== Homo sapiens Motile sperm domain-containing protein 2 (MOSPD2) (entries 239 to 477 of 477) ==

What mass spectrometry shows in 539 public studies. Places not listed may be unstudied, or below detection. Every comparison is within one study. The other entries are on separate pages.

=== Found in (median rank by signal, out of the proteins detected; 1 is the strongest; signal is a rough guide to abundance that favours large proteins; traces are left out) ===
• metastatic pancreatic ductal adenocarcinoma tumor: no. 3900 of 7000 (1 study)
• A375 cells: no. 3600 of 6000 (8 studies, middle half 3400 to 3800)
• MCF7 cells: no. 3900 of 7200 (9 studies, middle half 3400 to 4000)
• bile duct: no. 3100 of 4600 (1 study)
• A375R cells: no. 3500 of 5600 (1 study)
• pancreatic stroma: no. 3400 of 5300 (1 study)
• AMO-1 cells: no. 3400 of 5300 (1 study)
• CD8+ CAR-T cells: no. 3700 of 6400 (1 study)
• blood outgrowth endothelial cells: no. 4200 of 8300 (1 study)
• BE(2)-C cells: no. 4000 of 7400 (1 study)
• skin organoid epidermis: no. 3900 of 7100 (1 study)
• cerebral organoids: no. 3900 of 6800 (4 studies, 3100 to 4500)
• SW620 cells: no. 3900 of 6800 (3 studies, 3500 to 5000)
• Caco-2 cells (Homo sapiens with Severe acute respiratory syndrome coronavirus 2): no. 3700 of 6300 (2 studies, 3000 to 4400)
• OVCAR-8 cells: no. 3700 of 6000 (1 study)
• liver: no. 3800 of 6600 (4 studies, 2200 to 5000)
• SK-OV-3 cells: no. 3300 of 4800 (1 study)
• foreskin fibroblasts: no. 4000 of 7200 (1 study)
• MOLM-13 cells: no. 4100 of 7600 (2 studies, 3900 to 4400)
• NCI-H929 cells: no. 4400 of 8500 (1 study)
• SH-SY5Y cells: no. 4400 of 8600 (8 studies, middle half 4300 to 5100)
• MCF10A cells: no. 4000 of 7200 (5 studies, 2200 to 4300)
• soleus muscle: no. 3600 of 5800 (1 study)
• iPSC-derived neuronal cells: no. 4200 of 7600 (1 study)
• fibroblasts (Homo sapiens with Murine respirovirus): no. 4100 of 7300 (1 study)
• LS174T cells: no. 3700 of 6000 (1 study)
• BJ-5ta cells: no. 3800 of 6400 (1 study)
• LM2 cells: no. 4000 of 7100 (1 study)
• vertebra: no. 3600 of 5700 (1 study)
• Ramos cells: no. 4000 of 6800 (1 study)
• trophectoderm-like cells: no. 4500 of 8600 (1 study)
• hippocampus: no. 3600 of 5300 (1 study)
• osteoblasts: no. 4100 of 7100 (1 study)
• tonsil: no. 3500 of 5000 (1 study)
• gastric cancer cell lines: no. 4300 of 7500 (1 study)
• SU.86.86 cells: no. 4400 of 7900 (1 study)
• mobilized peripheral blood CD34+ cells: no. 4500 of 8300 (1 study)
• T-ALL cells: no. 4300 of 7500 (1 study)
• VCaP cells: no. 4200 of 7100 (1 study)
• OCI-AML3 cells: no. 3600 of 5200 (2 studies, 3000 to 4100)
• organotypic epidermis: no. 4000 of 6700 (1 study)
• brain: no. 3500 of 5100 (3 studies, 2500 to 3800)
• Mono-Mac-6 cells: no. 3800 of 6000 (1 study)
• intestinal epithelial cell monolayers: no. 3700 of 5500 (1 study)
• U1 cells (Homo sapiens with Human immunodeficiency virus 1): no. 4000 of 6400 (1 study)
• bronchial epithelial cells (Homo sapiens with Severe acute respiratory syndrome-related coronavirus): no. 3700 of 5400 (1 study)
• umbilical vein endothelial cells: no. 3800 of 5900 (3 studies, 3600 to 4100)
• ML-2 cells: no. 3800 of 5800 (1 study)
• SNU-423 cells: no. 4000 of 6600 (1 study)
• bronchial epithelial cells (Homo sapiens with Severe acute respiratory syndrome coronavirus 2): no. 3700 of 5400 (1 study)
• vertebra bone marrow: no. 3700 of 5400 (1 study)
• OECM-1 cells: no. 4100 of 6700 (1 study)
• endothelial colony forming cells: no. 4600 of 8300 (1 study)
• induced hepatocytes: no. 3800 of 5900 (1 study)
• K562 cells: no. 4300 of 7300 (10 studies, middle half 3900 to 4500)
• U-937 cells: no. 4000 of 6400 (3 studies, 3500 to 4100)
• HAP1 cells: no. 4200 of 7100 (8 studies, middle half 3300 to 4600)
• NCI-H2030 cells: no. 4000 of 6200 (1 study)
• liver endothelial cells: no. 4600 of 8400 (1 study)
• HCCLM3 cells: no. 3800 of 5800 (1 study)
• HCT116 cells: no. 4400 of 7600 (8 studies, middle half 4200 to 5000)
• LGG275 astrocytoma cells: no. 3700 of 5300 (1 study)
• WM239A cells: no. 4300 of 7200 (1 study)
• KM12C cells: no. 4200 of 6800 (1 study)
• iPSC-derived midbrain dopaminergic neurons: no. 4200 of 6800 (2 studies, 3600 to 4800)
• colorectal tumor: no. 4600 of 8000 (2 studies, 3600 to 5500)
• colorectal cancer organoids: no. 4000 of 6300 (2 studies, 3700 to 4400)
• CA1 region of hippocampus: no. 3700 of 5300 (1 study)
• MCF7 and T47D cells: no. 4400 of 7400 (1 study)
• SW1463 cells: no. 4800 of 8600 (1 study)
• double-positive cells: no. 3900 of 5800 (1 study)
• H1299 cells: no. 4500 of 7500 (2 studies, 4100 to 4900)
• IMR-90 cells: no. 4400 of 7500 (1 study)
• HT-29 cells: no. 4900 of 9100 (3 studies, 2600 to 5800)
• hTERT RPE-1 cells: no. 4600 of 7800 (2 studies, 3600 to 5500)
• MM6 cells: no. 4000 of 5900 (1 study)
• neurons: no. 4000 of 5800 (1 study)
• cardiac endothelial cells: no. 4800 of 8400 (1 study)
• SEM cells: no. 4800 of 8100 (1 study)
• OV81.2 cells: no. 4500 of 7200 (1 study)
• NCI-H1568 cells: no. 4500 of 7200 (1 study)
• SIG-M5 cells: no. 4100 of 5800 (1 study)
• bone marrow mesenchymal stem cells: no. 4500 of 7100 (1 study)
• iPSC-derived midbrain progenitor cells: no. 4400 of 6700 (1 study)
• MelJuSo cells: no. 4400 of 6700 (1 study)
• OCI-AML2 cells: no. 4200 of 6100 (1 study)
• JJN-3 cells: no. 5000 of 8400 (1 study)
• thoracic aorta: no. 4500 of 6800 (1 study)
• pancreatic tumor: no. 5000 of 8200 (2 studies, 4700 to 5300)
• SKOV3-IP1 cells: no. 4300 of 6300 (1 study)
• giant cell tumor of bone cells: no. 4600 of 7000 (1 study)
• PANC-1 cells: no. 5100 of 8500 (2 studies, 4900 to 5300)
• 1321N1 cells: no. 5700 of 11000 (1 study)
• skin tumor: no. 4500 of 6500 (1 study)
• cultured breast cell line: no. 4700 of 6900 (1 study)
• pericytes (Homo sapiens with Human immunodeficiency virus 1 with Severe acute respiratory syndrome coronavirus 2): no. 4500 of 6500 (1 study)
• TT cells: no. 5000 of 8100 (1 study)
• liver sinusoidal endothelial cells: no. 4700 of 6800 (1 study)
• TIG-3 cells: no. 4600 of 6700 (1 study)
• Hep3B2.1-7 cells: no. 4600 of 6600 (1 study)
• patient-derived tumoroids: no. 4600 of 6600 (1 study)
• prostate cancer organoids: no. 4800 of 7100 (1 study)
• U2OS cells: no. 5100 of 8000 (5 studies, 4200 to 5700)
• aortic endothelial cells: no. 5300 of 8600 (1 study)
• osteosarcoma cells: no. 4900 of 7100 (1 study)
• brain endothelial cells: no. 5300 of 8500 (1 study)
• hESC-derived organoids: no. 5000 of 7200 (1 study)
• lung endothelial cells: no. 5400 of 8500 (1 study)
• cultured cancer cells: no. 5400 of 8300 (1 study)
• H441 cells: no. 5200 of 7700 (2 studies, 5100 to 5400)
• MD55A3 cells: no. 5200 of 7700 (1 study)
• kidney endothelial cells: no. 5600 of 8500 (1 study)
• hippocampal graft (Homo sapiens with Mus musculus): no. 5300 of 7600 (1 study)
• head and neck squamous cell carcinoma tumor: no. 6100 of 9200 (1 study)
• lentoid bodies: no. 6000 of 8700 (1 study)
• Merkel cell carcinoma xenograft tumor (Homo sapiens with Mus musculus): no. 7000 of 11000 (1 study)

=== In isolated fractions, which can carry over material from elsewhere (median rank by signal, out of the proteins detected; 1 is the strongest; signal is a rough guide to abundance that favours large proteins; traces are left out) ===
• HEK293T cells, REEP5-positive ER membrane vesicles: no. 350 of 3700 (1 study)
• lung adenocarcinoma cell lines, membranes: no. 340 of 2200 (1 study)
• A549 cells, late endosomes (Homo sapiens with Influenza A virus): no. 740 of 7200 (1 study)
• apoptotic bodies, extracellular vesicles: no. 440 of 2200 (1 study)
• brain white matter, myelin: no. 700 of 4600 (1 study)
• P493-6 cells, membranes: no. 590 of 2700 (1 study)
• spinal cord, synaptoneurosomes: no. 1300 of 5500 (1 study)
• fibroblasts, organelles: no. 1600 of 6700 (1 study)
• fibroblasts, organelles (Homo sapiens with Murine respirovirus): no. 1700 of 6700 (1 study)
• A549 cells, early endosomes (Homo sapiens with Influenza A virus): no. 1900 of 7400 (1 study)
• glioblastoma cells, mitochondria-associated membranes: no. 2000 of 7500 (1 study)

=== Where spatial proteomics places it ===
• endoplasmic reticulum: Flp-In 293 cells, liver, HEK293 cells, SGBS adipocytes, iNeurons, CFBE41o- cells, A549 cells

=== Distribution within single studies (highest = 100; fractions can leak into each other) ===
• skin cancer cell lines 100, central nervous system cancer cell lines 98, thyroid cancer cells 80, endometrium cancer cell lines 68, down to autonomic ganglia cancer cell lines 31
• MDA-MB-157 cells 100, SUM149PT cells 82, HCC1143 cells 73, MCF7 cells 63, down to T47D cells 56
• Kupffer cells 100, hepatic stellate cells 33, liver sinusoidal endothelial cells 14, hepatocytes 5
• foreskin fibroblasts 100, embryoid bodies 64, embryonic stem cells 52
• SH-4 cells 100, SK-MEL-3 cells 46, RPMI-7951 cells 31, G-361 cells 27, down to SK-MEL-1 cells 22
• stromal vascular fraction 100, white adipose tissue 54, adipocytes 44
• SNU-182 cells 100, Huh7 cells 21, PLC/PRF/5 cells 16, SNU-387 cells 13, down to Hep3B cells 1
• MIA PaCa-2 cells 100, AsPC-1 cells 76, Panc 10.05 cells 67, SW1990 cells 54, down to HPAC cells 10
• SNU-182 cells 100, Huh7 cells 21, PLC/PRF/5 cells 16, SNU-387 cells 12, down to Hep3B cells 1
• GIN31 cells 100, GIN8 cells 73, astrocytes 45, GIN28 cells 42
• GIN31 cells membranes 100, GIN8 cells membranes 59, GIN28 cells membranes 31, astrocytes membranes 26
• NOMO-1 cells 100, MOLM-16 cells 81, K562 cells 47
• fractions of HEK293T cells: REEP5-positive ER membrane vesicles 100, microsomes 12, whole 6
• fractions of HEK293T cells: SEC61b-positive ER membrane vesicles 100, microsomes 16, whole 8

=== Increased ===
• migrasomes purified from human 786-O renal carcinoma cells; ITM2B knockdown vs control: 2-fold (n=3)
• human ASC/TERT1 adipose-derived mesenchymal stem cells carrying an empty vector; osteogenic induction for 14 days vs growth medium (day 0), mock control cells: 2.3-fold (n=3)
• primary B cells isolated from human peripheral blood and cultured; EBV infection (4 days) vs uninfected: 1.3-fold (n=3)
• primary B cells isolated from human peripheral blood and cultured; EBV infection (7 days) vs uninfected: 1.3-fold (n=3)
• primary B cells isolated from human peripheral blood and cultured; EBV infection (14 days) vs uninfected: 1.4-fold (n=3)
• primary B cells isolated from human peripheral blood and cultured; EBV infection (28 days) vs uninfected: 1.4-fold (n=3)
• cultured human cells (FamC set); Torin plus ATR inhibitor vs Torin alone: 1.5-fold (n=4)
• cultured human cells (FamB set); Torin plus ATR inhibitor vs Torin alone: 1.4-fold (n=4)
• adipocytes differentiated in culture from stromal vascular fraction cells of human subcutaneous adipose tissue; rosiglitazone vs solvent control: 4.1-fold (n=7)
• patient-derived GNS166 glioma stem cells cultured as adherent neural stem cell cultures; 5 µM FRB44 vs untreated: 1.7-fold (n=4)
• patient-derived GNS166 glioma stem cells cultured as adherent neural stem cell cultures; 5 µM FRB56 vs untreated: 1.7-fold (n=4)
• CD34-positive hematopoietic stem cells from mobilized peripheral blood of healthy donors, expanded in vitro; 14 days on 2D polystyrene vs day 0: 1.7-fold (n=4)
• CD34-positive hematopoietic stem cells from mobilized peripheral blood of healthy donors, expanded in vitro; 14 days on 3D PDMS scaffolds vs day 0: 2-fold (n=4)
• proliferative early-passage human IMR90 lung fibroblasts; Inflachromene (5 days) vs untreated: 1.7-fold (n=3)
• proliferative early-passage human IMR90 lung fibroblasts; serum starvation (0.01% FBS, 1 day) vs complete medium: 1.6-fold (n=3)
• human hiPSC-derived Ngn2-induced neurons vs human hiPSCs; Ngn2-induced neurons (18 days) vs hiPSCs: 3.2-fold (n=2)
• H9 human embryonic stem cells differentiating into induced neurons by NGN2 induction; day 1 vs day 0 of neuronal differentiation: 1.6-fold (n=2)
• H9 human embryonic stem cells differentiating into induced neurons by NGN2 induction; day 2 vs day 0 of neuronal differentiation: 1.5-fold (n=2)
• H9 human embryonic stem cells differentiating into induced neurons by NGN2 induction; day 4 vs day 0 of neuronal differentiation: 1.5-fold (n=2)
• H9 human embryonic stem cells differentiating into induced neurons by NGN2 induction; day 6 vs day 0 of neuronal differentiation: 1.4-fold (n=2); this study has 2 more such comparisons
• human H9 embryonic stem cell-derived induced neurons at day 20 of differentiation; ATG12 knockout vs wild type: 1.4-fold (n=4)
• human induced pluripotent stem cells differentiated into keratinocytes in culture; day 17 of differentiation vs day 0: 2.2-fold (n=5)
• human Ff-I01 iPSCs differentiated into hepatocyte-like cells in 2D culture; day 4 of differentiation vs day 0 iPSCs: 1.9-fold (n=2)
• human Ff-I01 iPSCs differentiated into hepatocyte-like cells in 2D culture; day 7 of differentiation vs day 0 iPSCs: 2.2-fold (n=3)
• human Ff-I01 iPSCs differentiated into hepatocyte-like cells in 2D culture; day 9 of differentiation vs day 0 iPSCs: 2-fold (n=3)
• human Ff-I01 iPSCs differentiated into hepatocyte-like cells in 2D culture; day 11 of differentiation vs day 0 iPSCs: 1.9-fold (n=3); this study has 3 more such comparisons
• human JeKo-1 mantle cell lymphoma cells with CRISPR activation; CTL019 CAR-T cells (3 days) vs no CAR-T cells, non-targeting control: 1.8-fold (n=3)
• human K562 leukemia cells; CDS2 knockout vs control sgRNA: 1.5-fold (n=4)
• lysosomes isolated by Lyso-IP from human K562 CRISPRi cells (total lysosomal extract); ATP6V1E1 knockdown vs non-targeting control: 1.5-fold (n=3)
• human LNCaP cells; compound T (48 h) vs DMSO: 1.7-fold (n=3)
• human MCF7 breast cancer cells; long-term estrogen-deprived (LTED) cells in their own estrogen-free medium vs parental cells in normal medium: 1.8-fold (n=3)
• human MCF7 breast cancer cells; long-term estrogen deprivation vs parental regular medium: 1.7-fold (n=3)
• human MDA-MB-231 breast cancer cells; palbociclib (7 days) vs DMSO, in serum-containing medium: 1.4-fold (n=2)
• human pancreatic ductal adenocarcinoma cells; JWJ-01-306 (5 days) vs DMSO: 1.8-fold (n=3)
• human pancreatic ductal adenocarcinoma cells; sotorasib plus JWJ-01-306 vs sotorasib alone (5 days): 1.5-fold (n=3)
• pancreatic cells differentiated in vitro from human embryonic stem cell line HUES8; day 59 duct-like organoids vs day 13 pancreatic progenitors: 3-fold (n=3)
• human PaTu-8902 pancreatic cancer cells; 500 nM brequinar (7 days) vs DMSO: 1.7-fold (n=3)
• human PaTu-8902 pancreatic cancer cells; 5 uM brequinar (7 days) vs DMSO: 1.9-fold (n=3)
• human PC3 prostate cancer cells vs human RWPE-1 benign prostate epithelial cells; PC3 prostate cancer cells vs benign RWPE-1 cells, both in MEM: 1.6-fold (n=3)
• human PC3 cells; compound T (48 h) vs DMSO: 1.6-fold (n=3)
• human RC-K8 lymphoma cell clones; ZNF217 knockout vs wild type: 1.3-fold (n=4)
• human ReNcell neural stem cells differentiated into neurons; day 3 vs day 0 of neuronal induction, 2D culture: 1.8-fold (n=2)
• human ReNcell neural stem cells differentiated into neurons; day 8 vs day 0 of neuronal induction, 2D culture: 2.5-fold (n=2)
• human ReNcell neural stem cells differentiated into neurons; day 18 vs day 0 of neuronal induction, 2D culture: 2.9-fold (n=2)
• human ReNcell neural stem cells differentiated into neurons; day 3 vs day 0 of neuronal induction, 3D culture: 1.6-fold (n=2); this study has 2 more such comparisons
• in vitro differentiated human SGBS adipocytes; rosiglitazone vs DMSO (8 days): 1.7-fold (n=3)
• in vitro differentiated human SGBS adipocytes; 10 µM TBBPS vs DMSO (8 days): 1.6-fold (n=4)
• human SH-SY5Y neuroblastoma cells; heterozygous USP7 knockout vs wild type, differentiated: 1.6-fold (n=3)
• human SH-SY5Y neuroblastoma cells; differentiated vs undifferentiated, wild type: 1.8-fold (n=3)
• human SH-SY5Y neuroblastoma cells; differentiation for 10 days vs undifferentiated, wild type: 1.8-fold (n=3)
• human SK-N-BE2 neuroblastoma cells expressing Cas9; MPP8 knockout vs non-targeting control: quantified only in MPP8 knockout (n=3)
• human U1 promonocytic cells latently infected with HIV-1; prostratin vs untreated: 1.4-fold (n=3)
• human U-2 OS osteosarcoma cells; CPSF6 knockdown vs non-silencing control, both at 37 °C: quantified only in CPSF6 KD 37 °C (n=4)

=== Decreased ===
• embryoid bodies differentiated from human hi12 iPSCs vs human hi12 induced pluripotent stem cells; embryoid bodies vs iPSCs: 1.4-fold (n=3)
• normal human epidermal keratinocytes cultured from neonatal foreskin; Q-VD-OPh vs DMSO vehicle: quantified only in DMSO vehicle (n=3)
• human HCT-116 colon cancer cells; CB039 (24 h) vs DMSO: 1.8-fold (n=4)
• human HCT116 cells; indisulam (24 h) vs DMSO: 1.9-fold (n=6)
• lysosomes purified from human HEK293T cells; LYSET knockout vs wild type: 6.6-fold (n=3)
• laser-microdissected inner epidermis (excluding stratum corneum) of human skin biopsies; lesional psoriasis skin vs healthy control skin: 2.1-fold (n=8)
• human K029A melanoma cells; chronic BRAF-inhibitor resistant vs parental, both DMSO-treated: 1.4-fold (n=3)
• immortalized human KM155C25 skeletal muscle satellite cells; differentiation day 3 (72 h) vs proliferating myoblasts (day -1): 1.4-fold (n=3)
• immortalized human KM155C25 skeletal muscle satellite cells; differentiation day 4 (96 h) vs proliferating myoblasts (day -1): 1.3-fold (n=3)
• primary human myotubes differentiated in culture from skeletal muscle myoblasts in serum-free medium; day 10 vs day 1 of differentiation, with IGF1: 1.5-fold (n=4)
• human SKOV3-IP1 ovarian cancer cells; 500 nM decitabine vs untreated: 1.6-fold (n=3)
• tissue-engineered human veins; reconditioning with whole blood vs decellularized: 1.7-fold (n=15)

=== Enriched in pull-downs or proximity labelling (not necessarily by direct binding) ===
• anti-FLAG pull-downs from human 293FT cells; FLAG-SPSB1 pull-down vs empty vector pull-down: 7.4-fold (n=4)
• streptavidin pull-downs of biotinylated proteins from human cells expressing TurboID constructs; TurboID-KCNK3 pull-down vs YFP or empty-vector control: 12-fold (n=4)
• anti-V5 nanobody pull-downs from Toxoplasma gondii ME49-infected human foreskin fibroblasts; V5-MOSPD2 pull-down vs untagged control pull-down: quantified only in V5-MOSPD2 bait (n=2)
• immunoprecipitates from DSP-crosslinked human HCT116 cells; anti-Protrudin immunoprecipitation vs no-antibody control: quantified only in Protrudin IP (n=3)
• streptavidin pull-downs from human HEK293 T-REx cells with doxycycline-inducible V5-TurboID fusions; MEK1-TurboID vs GFP-TurboID control, both with doxycycline and biotin: 2-fold (n=3)
• streptavidin pull-downs of biotinylated proteins from human Flp-In T-REx 293 cells expressing TurboID fusions; TurboID-TMEM192 vs cytosolic TurboID-NES, both after starvation and replenishment: 6-fold (n=3)
• bead pull-downs from lysates of human HEK293A cells; phosphatidic acid beads vs control beads: quantified only in PA beads (n=2)
• streptavidin pull-downs of APEX2-biotinylated proteins from human HEK293T cells; lysosomal APEX2 (LAMP1) vs cytosolic APEX2 (NES): 7.6-fold (n=3)
• streptavidin pull-downs of APEX2-biotinylated proteins from human HEK293T cells; late endosome/lysosome APEX2 (LAMTOR1) vs cytosolic APEX2 (NES): 2.2-fold (n=3)
• human HEK293T cells expressing EMC3-mScarlet epitope-tag constructs; ER-tag anti-HA IP vs control-tag IP: 220-fold (n=3)
• streptavidin pull-downs of biotinylated proteins from human HMC-1.2 mast cell leukemia cells expressing IRE1α-TurboID vs streptavidin pull-downs of biotinylated proteins from human HMC-1.2 mast cell leukemia cells expressing V5-TurboID; IRE1α-TurboID vs V5-TurboID control, both with tunicamycin: 4.9-fold (n=3)
• streptavidin pull-downs of biotinylated proteins from human HMC-1.2 mast cell leukemia cells expressing IRE1β-TurboID vs streptavidin pull-downs of biotinylated proteins from human HMC-1.2 mast cell leukemia cells expressing V5-TurboID; IRE1β-TurboID vs V5-TurboID control, both with tunicamycin: 3-fold (n=3)
• streptavidin pull-downs of miniTurbo proximity labelling in human KBM7 cells; APH1A-miniTurbo pull-down vs GFP-miniTurbo, both DMSO: 3.7-fold (n=3)
• streptavidin pull-downs of biotinylated proteins from human MRC-5/hTERT lung fibroblasts expressing TurboID fusions; IFNAR1-TurboID vs Lyn11-GFP-TurboID, both with IFN-α2 for 20 min: quantified only in IFNAR1 20 min (n=3)
• streptavidin pull-downs of biotinylated proteins from human MRC-5/hTERT lung fibroblasts expressing TurboID fusions; IFNAR1-TurboID vs Lyn11-GFP-TurboID, both with IFN-α2 for 60 min: quantified only in IFNAR1 60 min (n=3)
• streptavidin pull-downs from human RCC4 clear cell renal carcinoma cells expressing TurboID fusions; HILPDA-TurboID pull-down vs NES-TurboID pull-down: quantified only in HILPDA bait (n=2)
• BioID proximity-labelled proteins from human T-REx HEK293 cells; NS2A BioID vs negative control: 59-fold (n=3)
• BioID proximity-labelled proteins from human T-REx HEK293 cells; NS2B BioID vs negative control: 11-fold (n=4)
• BioID proximity-labelled proteins from human T-REx HEK293 cells; NS4A BioID vs negative control: 44-fold (n=4)
• BioID proximity-labelled proteins from human T-REx HEK293 cells; NS4B BioID vs negative control: 32-fold (n=4)

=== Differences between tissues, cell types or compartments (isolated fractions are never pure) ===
• Homo sapiens A549 cells; late vs early endosomes, infected without amphotericin B: 3.6-fold higher (n=3)
• Homo sapiens; primary adipocytes vs stromal vascular fraction: 2.2-fold lower (n=7)
• Homo sapiens CD4+ T cells; membrane/organelle fraction vs cytosol, resting cells: 4.5-fold higher (n=3)
• Homo sapiens; foreskin fibroblasts vs H9 embryonic stem cells: 1.9-fold higher (n=3)
• Homo sapiens; foreskin fibroblasts vs HS980 embryonic stem cells: 1.3-fold higher (n=3)
• human HEK293T cells expressing cleavable epitope-tagged REEP5; microsomes vs cell lysate: 1.8-fold higher (n=3)
• Homo sapiens; hepatic stellate cells vs hepatocytes: 4.2-fold higher (n=3)
• Homo sapiens; HepG2 cells vs PH5CH hepatocytes: 2.5-fold lower (n=3)
• Homo sapiens; low-density vs normal-density neutrophils, both after surgery: 7.2-fold lower (n=4)
• Homo sapiens; whole adipose tissue vs stromal vascular fraction: 1.8-fold lower (n=7)

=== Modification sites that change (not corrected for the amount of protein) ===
• S283 phosphorylation (Q8NHP6): human OVCAR5 ovarian cancer cells; cisplatin for 24 h vs untreated, V5 control cells: quantified only in V5 untreated (n=4)
• S283 phosphorylation (Q8NHP6): human OVCAR5 ovarian cancer cells; cisplatin for 24 h vs untreated, V5-CT45 cells: quantified only in CT45 untreated (n=4)